Sus scrofa RAB17, member RAS oncogene family (RAB17)

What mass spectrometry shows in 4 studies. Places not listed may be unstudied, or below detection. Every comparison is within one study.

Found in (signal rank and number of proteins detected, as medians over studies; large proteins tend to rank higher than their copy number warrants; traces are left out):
• jejunum — no. 1500 of 3500 (1 study)
• duodenum — no. 1700 of 3500 (1 study)
• pancreas — no. 3300 of 6500 (2 studies, 3300 to 3400)
• liver — no. 3600 of 5600 (1 study)